Sus scrofa TECR, Trans-2,3-enoyl-CoA reductase [A0A287BLP6]

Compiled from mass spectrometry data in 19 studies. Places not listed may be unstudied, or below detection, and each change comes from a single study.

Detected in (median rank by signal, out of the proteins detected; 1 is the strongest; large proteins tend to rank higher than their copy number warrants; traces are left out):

• breast [#400 of 2200 (1 study)]
• liver [#650 of 3700 (2 studies, 600 to 700)]
• pancreatic ductal organoids [#1000 of 8300 (1 study)]
• endometrium [#810 of 5100 (1 study)]
• pancreas [#1200 of 6500 (2 studies, 1200 to 1300)]
• lung [#1100 of 4600 (1 study)]
• anterior pituitary cells [#1500 of 6400 (1 study)]
• lung [#1500 of 6100 (1 study)]
• skeletal muscle [#1100 of 3000 (1 study)]
• lung lower lobe [#1300 of 3200 (1 study)]
• lung upper lobe [#1400 of 2900 (1 study)]
• airway leukocytes [#1300 of 2400 (1 study)]
• proximal colon [#1600 of 3500 (1 study)]
• caudate nucleus [#2000 of 5100 (1 study)]
• artery [#1400 of 2100 (1 study)]
• stomach pylorus [#1600 of 3000 (1 study)]
• duodenum [#1800 of 3500 (1 study)]
• fermented sausage (Sus scrofa with Lactococcus lactis) [#1300 of 1900 (1 study)]
• heart [#1500 of 2400 (1 study)]
• cecum [#1900 of 3500 (1 study)]
• granulosa cells [#1800 of 3100 (1 study)]
• cerebral cortex [#2400 of 4600 (1 study)]
• kidney [#2100 of 3300 (1 study)]
• ileum [#2200 of 3300 (1 study)]

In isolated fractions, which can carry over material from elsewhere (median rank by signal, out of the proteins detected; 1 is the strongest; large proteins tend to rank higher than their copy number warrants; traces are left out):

• breast, decellularized extracellular matrix [#300 of 1300 (1 study)]